**Homo sapiens FAT4 Protocadherin Fat 4 [Q6V0I7]**

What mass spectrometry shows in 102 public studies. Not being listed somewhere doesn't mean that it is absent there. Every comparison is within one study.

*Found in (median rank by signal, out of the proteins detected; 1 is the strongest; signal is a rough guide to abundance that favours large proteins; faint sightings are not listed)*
• D283 Med cells | #350 of 9600 (1 study)
• iPSC-derived neuronal cells | #1100 of 7600 (1 study)
• urine | #600 of 1700 (8 studies, middle half 580 to 910)
• midbrain organoids | #1200 of 6300 (1 study)
• Ewing sarcoma cells | #1600 of 7300 (1 study)
• amniotic fluid | #790 of 1700 (2 studies, 750 to 830)
• MO3.13 cells | #780 of 1600 (3 studies, 460 to 970)
• 1BR3-hTERT cells | #2100 of 7400 (1 study)
• monocyte-derived mature dendritic cells (Homo sapiens with Human alphaherpesvirus 2) | #1500 of 3900 (1 study)
• monocyte-derived mature dendritic cells | #1600 of 3900 (1 study)
• foreskin fibroblasts | #2300 of 7200 (1 study)
• monocyte-derived mature dendritic cells (Homo sapiens with Human alphaherpesvirus 1) | #1800 of 3900 (1 study)
• dermal microvascular endothelial cells | #2300 of 6500 (1 study)
• mature monocyte-derived dendritic cells (Homo sapiens with human herpesvirus 2) | #1900 of 3800 (1 study)
• HFF-1 cells | #2300 of 5400 (1 study)
• COR-L24 cells | #3200 of 8500 (1 study)
• iPSC-derived cardioids | #2400 of 4600 (1 study)
• cardiac organoids | #2900 of 6600 (1 study)
• BT-549 cells | #3300 of 7500 (1 study)
• HFFF-TERT fibroblasts (Homo sapiens with human cytomegalovirus) | #2900 of 5800 (1 study)
• valve interstitial cells | #3500 of 7600 (1 study)
• cortical organoids | #3100 of 6100 (1 study)
• soleus muscle | #3100 of 5800 (1 study)
• cerebral organoids | #3500 of 7200 (4 studies, 1400 to 4700)
• dermal fibroblasts | #3200 of 5900 (3 studies, 1600 to 5100)
• Huh7 cells | #4500 of 10000 (2 studies, 2000 to 6900)
• EA.hy926 cells | #4000 of 7900 (2 studies, 3400 to 4500)
• HFF-1 cells (Homo sapiens with Human betaherpesvirus 5) | #3200 of 5100 (1 study)
• TIG-3 cells | #3800 of 6700 (1 study)
• ARPE-19 cells | #4200 of 8300 (1 study)
• A673 cells | #3800 of 6300 (1 study)
• HUVEC | #4100 of 7500 (2 studies, 3500 to 4800)
• Ewing sarcoma xenograft tumors (Homo sapiens with Mus musculus) | #3600 of 5600 (1 study)
• PANC-1 cells | #4300 of 7800 (1 study)
• brain organoids (Homo sapiens with Oropouche virus) | #3500 of 5200 (1 study)
• skeletal muscle | #3500 of 5100 (1 study)
• mesangial cells | #4100 of 6800 (1 study)
• neural stem cells | #4600 of 8400 (2 studies, 4400 to 4900)
• liver endothelial cells | #4700 of 8400 (1 study)
• lentoid bodies | #4800 of 8700 (1 study)
• blood outgrowth endothelial cells | #4800 of 8300 (1 study)
• mesenchymal stem cells | #4200 of 6300 (1 study)
• embryoid bodies | #4500 of 7200 (1 study)
• SH-SY5Y cells | #4900 of 8400 (3 studies, 2300 to 6200)
• cardiac endothelial cells | #4900 of 8400 (1 study)
• HPAC cells | #4200 of 6100 (1 study)
• aortic endothelial cells | #5200 of 8600 (1 study)
• MDA-MB-231 cells | #5500 of 9300 (3 studies, 1600 to 6200)
• SaOS-2 cells | #4800 of 7000 (1 study)
• fibroblasts (Homo sapiens with Murine respirovirus) | #5000 of 7300 (1 study)
• fibroblasts | #5000 of 7300 (1 study)
• brain endothelial cells | #5600 of 8500 (1 study)
• endothelial colony forming cells | #5700 of 8300 (1 study)
• lung endothelial cells | #5800 of 8500 (1 study)
• kidney endothelial cells | #5800 of 8500 (1 study)

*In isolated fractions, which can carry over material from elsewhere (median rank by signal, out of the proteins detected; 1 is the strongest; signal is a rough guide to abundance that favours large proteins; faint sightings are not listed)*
• pancreatic stellate cells, cell surface | #58 of 1800 (1 study)
• PANC-1 cells, extracellular vesicles | #110 of 2500 (1 study)
• plasma cells, cell surface | #150 of 3500 (1 study)
• Ewing sarcoma xenograft tumors, plasma membrane (Homo sapiens with Mus musculus) | #130 of 1800 (1 study)
• HFFF-TERT fibroblasts, cell surface | #190 of 1900 (2 studies, 130 to 250)
• MDA-MB-231 cells, mitochondria | #270 of 2100 (1 study)
• T47D cells, mitochondria | #270 of 2100 (1 study)
• MCF-12F cells, mitochondria | #300 of 2100 (1 study)
• cardiac progenitor cells, extracellular vesicles | #260 of 1100 (1 study)
• PANC-1 cells, culture medium | #340 of 1600 (1 study)

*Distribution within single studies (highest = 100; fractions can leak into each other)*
• bone cancer cell lines 100, thyroid cancer cells 26, upper aerodigestive tract cancer cell lines 15, biliary tract cancer cell lines 14, down to prostate cancer cell lines 5
• foreskin fibroblasts 100, embryoid bodies 29, induced pluripotent stem cells 20
• foreskin fibroblasts 100, embryoid bodies 44, embryonic stem cells 33
• foreskin fibroblasts 100, embryoid bodies 35, embryonic stem cells 28
• COR-L24 cells 100
• fractions of MDA-MB-231 cells: small extracellular vesicles 100, large extracellular vesicles 73, blebbisomes 47, motile vesicles 40

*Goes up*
• human A431 epidermoid carcinoma cells; gefitinib (48 h) vs untreated, both with control siRNA: 1.4x (n=3)
• human BT474 breast cancer cells; 20 µM E2 vs untreated: 2.2x (n=4)
• primary human coronary artery endothelial cells cultured for 7 days; 1% O2 vs 20% O2 for 7 days: 2.3x (n=5)
• 10-week cortical organoids differentiated from human induced pluripotent stem cells vs human induced pluripotent stem cells (UCLiOO017-A-1 line); cortical organoids (IDMA medium) vs undifferentiated iPSCs: quantified only in IDMA organoid (n=3)
• 10-week cortical organoids differentiated from human induced pluripotent stem cells vs human induced pluripotent stem cells (UCLiOO017-A-1 line); cortical organoids (BrainPhys medium) vs undifferentiated iPSCs: quantified only in BrainPhys organoid (n=3)
• human neural stem cells differentiated in culture for 14 days vs human neural stem cells in culture; 14 days of differentiation (PBS) vs undifferentiated: 2.1x (n=3)
• embryoid bodies differentiated from human hi12 iPSCs vs human hi12 induced pluripotent stem cells; embryoid bodies vs iPSCs: 1.5x (n=3)
• human Hap1 cells; chloroquine vs untreated: 2x (n=2)
• human HCT116 cells with auxin-inducible degron-tagged UPF1; auxin-induced UPF1 depletion (24 h) vs DMSO: 1.9x (n=4)
• cultured human umbilical vein endothelial cells; interferon gamma vs untreated: 1.7x (n=3)
• proliferative early-passage human IMR90 lung fibroblasts; DMAG-17 (3 days) vs untreated: 1.7x (n=3)
• H9 human embryonic stem cells differentiating into induced neurons by NGN2 induction; day 4 vs day 0 of neuronal differentiation: 2.4x (n=2)
• H9 human embryonic stem cells differentiating into induced neurons by NGN2 induction; day 6 vs day 0 of neuronal differentiation: 2.7x (n=2)
• H9 human embryonic stem cells differentiating into induced neurons by NGN2 induction; day 8 vs day 0 of neuronal differentiation: 2x (n=2)
• H9 human embryonic stem cells differentiating into induced neurons by NGN2 induction; day 10 vs day 0 of neuronal differentiation: 2.4x (n=2)
• H9 human embryonic stem cells differentiating into induced neurons by NGN2 induction; day 12 vs day 0 of neuronal differentiation: 2.1x (n=2)

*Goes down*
• albumin-depleted amniotic fluid from pregnant women; about 26 weeks vs about 20 weeks of gestation: 1.4x (n=7)
• albumin-depleted amniotic fluid from pregnant women; about 31-33 weeks vs about 20 weeks of gestation: 1.9x (n=7)
• albumin-depleted amniotic fluid from pregnant women; about 31-33 weeks vs about 26 weeks of gestation: 1.4x (n=7)
• surgically resected breast tissue from patients with triple-negative breast cancer; triple-negative breast tumor vs matched adjacent non-tumor tissue: 2.2x (n=9)
• human HEK293 wild-type cells; hypoxia (1% O2, 1 week) vs normoxia (21% O2): quantified only in Normoxia (n=3)
• human HEK cells with inducible His-tagged AFG3L2; doxycycline-induced AFG3L2 E408Q vs uninduced (DMSO): 1.8x (n=5)
• human HEK cells with inducible His-tagged SPG7; doxycycline-induced SPG7 E409Q vs uninduced (DMSO): 1.5x (n=5)
• human HFF-1 foreskin fibroblasts; HCMV infection (72 h) vs mock, in ZAP knockout cells: 1.6x (n=4)
• human HFFF-TERT fibroblasts, cell-surface glycoprotein enrichment; vaccinia virus infection (18 h) vs mock: 1.6x (n=2)
• cell surface of human HF-TERT fibroblasts infected with HCMV for 72 h; HCMV lacking UL148 and UL148D vs wild-type HCMV: 2.7x (n=2)
• human HMC3 microglial cells; narciclasine (24 h) vs DMSO: 2.4x (n=3)
• proliferative early-passage human IMR90 lung fibroblasts; hydrogen peroxide (2 h, lysed 24 h later) vs untreated: 1.9x (n=3)
• human induced pluripotent stem cells 201B7 vs human dermal fibroblasts HDF1388 in culture; iPSC 201B7 vs parental dermal fibroblasts: quantified only in Fibroblasts (n=3)
• immortalized human KM155C25 skeletal muscle satellite cells; differentiation day 2 (48 h) vs proliferating myoblasts (day -1): 1.3x (n=3)
• immortalized human KM155C25 skeletal muscle satellite cells; differentiation day 3 (72 h) vs proliferating myoblasts (day -1): 1.4x (n=3)
• immortalized human KM155C25 skeletal muscle satellite cells; differentiation day 4 (96 h) vs proliferating myoblasts (day -1): 1.4x (n=3)
• early-stage non-small cell lung cancer tumours; large cell neuroendocrine carcinoma vs adenocarcinoma: 1.6x (n=10)
• human LX-2 hepatic stellate cell line lysates; TGF-β1 vs untreated: quantified only in Control (n=6)
• serum-free culture medium of human MDA-MB-231 breast cancer cells; palbociclib (7 days) vs DMSO: 1.5x (n=3)
• human RPE1 cells arrested in G1 with palbociclib; palbociclib 6 days vs 2 days: 1.5x (n=3)
• human RPE1 cells arrested in G1 with palbociclib; palbociclib alone (enlarged) vs palbociclib plus Torin1 for 6 days: 1.7x (n=3)
• in vitro differentiated human SGBS adipocytes; 10 µM TBBPA vs DMSO (8 days): quantified only in DMSO 8 days (n=4)

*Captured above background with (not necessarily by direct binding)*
• anti-FLAG pull-downs from human 293FT cells; FLAG-SPSB1 pull-down vs empty vector pull-down: quantified only in SPSB1 bait (n=4)
• human cerebrospinal fluid peptides in the flow-through of mixed-mode anion exchange glycopeptide enrichment; nanoparticle set B enrichment vs no nanoparticles: quantified only in Nanoparticle B (n=2)
• streptavidin pull-downs of biotinylated proteins from human MRC-5/hTERT lung fibroblasts expressing TurboID fusions; TYK2-TurboID vs TurboID-GFP-NES, no IFN-α2: quantified only in TYK2 0 min (n=3)
• streptavidin pull-downs of biotinylated proteins from human MRC-5/hTERT lung fibroblasts expressing TurboID fusions; TYK2-TurboID vs TurboID-GFP-NES, both with IFN-α2 for 20 min: quantified only in TYK2 20 min (n=3)
• streptavidin pull-downs of biotinylated proteins from human MRC-5/hTERT lung fibroblasts expressing TurboID fusions; TYK2-TurboID vs TurboID-GFP-NES, both with IFN-α2 for 120 min: quantified only in TYK2 120 min (n=3)

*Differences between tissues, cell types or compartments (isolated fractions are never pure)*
• Homo sapiens A549 cells; late vs early endosomes, infected without amphotericin B: 2.2x lower (n=3)
• Homo sapiens cardiac progenitor cells extracellular vesicles; P3 subpopulation vs unfractionated bulk sEVs: 2.7x higher (n=4)
• small extracellular vesicles from human cardiac progenitor cell cultures, SEC-separated; P3 vs P2 subpopulation: 1.9x higher (n=4)
• Homo sapiens; fibroblasts vs iPSCs: 5x higher (n=3)
• Homo sapiens; foreskin fibroblasts vs H9 embryonic stem cells: 2.8x higher (n=3)
• Homo sapiens; foreskin fibroblasts vs HS980 embryonic stem cells: 3.2x higher (n=3)
• extracellular vesicles from human MDA-MB-231 breast cancer cells; MoVes vs small EVs: 2.4x lower (n=3)
• human neural stem cells; nucleus vs cytosol: 2x higher (n=4)

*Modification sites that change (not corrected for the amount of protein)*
• S4650 phosphorylation (Q6V0I7): human ML-1 cells; 10% serum (10 min) vs untreated: 5.6x lower (n=4)
• S4655 phosphorylation (Q6V0I7): human ML-1 cells; 10% serum (10 min) vs untreated: 2.4x lower (n=4)
• S4655 phosphorylation (Q6V0I7): human PANC-1 pancreatic carcinoma cells; vvDD-IL2 vaccinia virus infection vs mock: 1.3x lower (n=4)
• S4702 phosphorylation (Q6V0I7): differentiated human SGBS adipocytes at day 12; 2 µM rosiglitazone vs solvent control: 6.2x lower (n=4)
• S4702 phosphorylation (Q6V0I7): differentiated human SGBS adipocytes at day 12 vs human SGBS preadipocytes; differentiated adipocytes (solvent) vs preadipocytes: quantified only in solvent (n=4)
• S4876 phosphorylation (Q6V0I7): human foreskin fibroblast HFF-1 cells; monkeypox virus infection (12 h) vs mock: 1.9x lower (n=5)
• S4876 phosphorylation (Q6V0I7): human foreskin fibroblast HFF-1 cells; monkeypox virus infection (24 h) vs mock: 2.8x lower (n=5)
• S4876 phosphorylation (Q6V0I7): human RPE-1 retinal pigment epithelial cells; DYRK1A(WT)-SFB overexpression vs parental: 1.7x higher (n=4)
• S4876 phosphorylation (Q6V0I7): human RPE-1 retinal pigment epithelial cells; kinase-dead DYRK1A(K188R)-SFB vs wild-type DYRK1A-SFB overexpression: 1.8x lower (n=4)
• S4876 phosphorylation (Q6V0I7): differentiated human SGBS adipocytes at day 12 vs human SGBS preadipocytes; differentiated adipocytes (solvent) vs preadipocytes: 4.1x higher (n=4)